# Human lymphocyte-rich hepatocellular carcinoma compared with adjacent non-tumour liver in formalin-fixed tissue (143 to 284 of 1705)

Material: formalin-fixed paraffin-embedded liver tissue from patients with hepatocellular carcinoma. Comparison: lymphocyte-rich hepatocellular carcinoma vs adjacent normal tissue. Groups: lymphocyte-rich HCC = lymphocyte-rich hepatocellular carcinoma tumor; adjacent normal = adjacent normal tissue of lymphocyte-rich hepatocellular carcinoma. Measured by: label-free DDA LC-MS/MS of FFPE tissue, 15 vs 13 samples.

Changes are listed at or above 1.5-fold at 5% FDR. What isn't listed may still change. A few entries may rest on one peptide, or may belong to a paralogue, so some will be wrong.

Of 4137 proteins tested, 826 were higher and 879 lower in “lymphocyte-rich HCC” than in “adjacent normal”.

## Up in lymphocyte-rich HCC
Symbol	Fold change	Consistent replicates	q
PLEKHF1	4x	15/15	2e-06
SLC25A24	4x	15/15	6e-10
SYCP3	4x	15/15	2e-07
RBM12B	4x	15/15	0.0002
IL16	4x	15/15	1e-09
BTD	4x	8/8	0.0009
BIN2	4x	15/15	2e-06
ARAP1	3.9x	15/15	4e-08
GMFG	3.9x	15/15	8e-05
BAG5	3.9x	15/15	3e-06
MZB1	3.8x	14/15	0.0003
GIMAP7	3.8x	15/15	0.0002
TERF2	3.8x	15/15	4e-09
CD74	3.8x	15/15	8e-07
DDX59	3.8x	15/15	0.002
GLYR1	3.8x	15/15	5e-07
SMARCC2	3.8x	14/15	3e-05
HLA-DQA1	3.7x	12/12	0.002
SYMPK	3.7x	15/15	3e-07
FABP5	3.7x	15/15	3e-07
ABCF2	3.7x	15/15	1e-07
SFN	3.7x	14/15	0.009
PTPRC	3.7x	15/15	7e-08
EFEMP1	3.6x	14/15	0.001
DNAJC2	3.6x	15/15	1e-06
AP3M1	3.6x	15/15	1e-07
WIPF1	3.6x	15/15	4e-06
PYCR1	3.6x	11/13	0.006
PLEKHO2	3.6x	15/15	5e-08
KHDRBS1	3.5x	13/15	0.005
SEPTIN1	3.5x	15/15	4e-07
TAP2	3.5x	15/15	7e-07
VWA1	3.5x	15/15	0.0003
PSIP1	3.5x	15/15	2e-05
BACC1	3.5x	14/15	9e-05
TIMP1	3.5x	14/15	0.0003
HNRNPUL2	3.4x	15/15	4e-09
DCK	3.4x	15/15	5e-07
TAPBP	3.4x	15/15	7e-07
PPP1R18	3.4x	15/15	9e-07
PCNA	3.4x	13/13	0.005
PRPF31	3.4x	15/15	9e-07
MKI67	3.4x	5/5	0.0007
BOLA2	3.4x	15/15	2e-06
PLCG2	3.3x	15/15	6e-09
ATP1B3	3.3x	15/15	2e-08
CUL5	3.3x	14/15	0.006
DNAJC9	3.3x	15/15	9e-09
IFI16	3.3x	15/15	3e-07
PSPC1	3.3x	15/15	6e-08
TAOK3	3.3x	15/15	2e-08
TNFAIP8L2	3.3x	15/15	3e-05
RBM4	3.3x	14/15	0.0002
HSPB6	3.3x	14/15	0.009
LCP2	3.3x	15/15	0.03
NUP43	3.3x	15/15	1e-07
ACSL4	3.3x	14/15	0.0001
SWAP70	3.3x	13/13	4e-07
SF3B2	3.2x	15/15	5e-06
LMNB2	3.2x	15/15	1e-09
KLC1	3.2x	15/15	9e-05
PRMT1	3.2x	15/15	7e-07
PARP9	3.2x	14/15	3e-05
ASCC1	3.2x	15/15	5e-05
TES	3.2x	15/15	0.0001
TBL3	3.2x	15/15	2e-07
RNF213	3.2x	14/15	7e-07
CRLF3	3.2x	15/15	1e-08
APBB1IP	3.2x	15/15	3e-05
KDM2A	3.2x	15/15	2e-06
SH3KBP1	3.2x	14/15	0.0001

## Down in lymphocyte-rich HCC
Symbol	Fold change	Consistent replicates	q
TDO2	3.3x	3/3	0.005
UGP2	3.3x	15/15	8e-07
CYP4F2	3.2x	15/15	3e-06
UPB1	3.2x	15/15	0.0002
TNFAIP8L1	3.2x	15/15	2e-06
ALDOB	3.2x	15/15	2e-05
DCXR	3.2x	15/15	7e-05
SLC23A1	3.2x	12/12	1e-05
FTCD	3.2x	15/15	7e-06
BSG	3.2x	12/15	0.0001
DPYS	3.2x	15/15	4e-06
NDUFA12	3.2x	15/15	2e-06
TKTL1	3.2x	14/14	2e-05
PTMS	3.2x	15/15	2e-06
DIO1	3.2x	14/14	7e-07
ADH4	3.2x	15/15	3e-05
EPHX2	3.2x	15/15	2e-06
KHK	3.1x	15/15	4e-06
NAT8	3.1x	15/15	0.0001
ADH1A	3.1x	15/15	2e-06
ALDH8A1	3.1x	15/15	5e-05
AGL	3.1x	15/15	4e-06
GIPC2	3.1x	15/15	1e-05
CSNK1D	3.1x	6/7	0.002
SLC25A16	3.1x	15/15	5e-05
PKLR	3.1x	15/15	2e-06
BHMT2	3.1x	15/15	3e-05
PPL	3.1x	13/13	1e-05
TMEM135	3.1x	13/15	0.01
ADH1C	3.1x	15/15	6e-05
SCGN	3.1x	15/15	4e-05
SLK	3.1x	8/11	0.02
PARS2	3.1x	15/15	4e-06
NIT2	3.1x	15/15	9e-07
AKR1C4	3.1x	15/15	8e-07
REEP6	3.1x	15/15	0.0001
SULT1A1	3.1x	15/15	0.0001
DHRS11	3x	15/15	6e-06
CYP2C9	3x	15/15	5e-05
GSTZ1	3x	15/15	0.0001
IGFALS	3x	15/15	0.0006
HSD11B1	3x	15/15	0.0007
ARG1	3x	15/15	3e-05
PROS1	3x	5/5	0.0003
ATP5PF	3x	14/15	0.02
NAGS	2.9x	15/15	5e-05
NUDT6	2.9x	15/15	8e-07
ACAD11	2.9x	15/15	8e-05
FMO3	2.9x	15/15	4e-06
UGT2B7	2.9x	15/15	0.001
FASN	2.9x	15/15	1e-06
ADH6	2.9x	15/15	6e-06
PYGL	2.9x	15/15	7e-07
GLS2	2.9x	15/15	0.0002
SACM1L	2.9x	15/15	1e-07
PRKD2	2.9x	15/15	3e-05
NQO2	2.9x	13/15	0.001
ADK	2.9x	15/15	5e-08
UGT1A1	2.9x	15/15	6e-05
TNFRSF11B	2.9x	11/11	4e-05
TAB1	2.9x	13/13	4e-05
ACY1	2.9x	15/15	5e-07
SLC25A20	2.9x	15/15	5e-06
NTAN1	2.9x	14/14	0.0002
CYP39A1	2.9x	8/8	0.003
XDH	2.9x	15/15	3e-05
PPIF	2.9x	14/15	0.0003
PSAT1	2.9x	15/15	1e-05
GBE1	2.9x	15/15	3e-07
CA14	2.8x	13/14	0.0002
PHKA2	2.8x	15/15	2e-06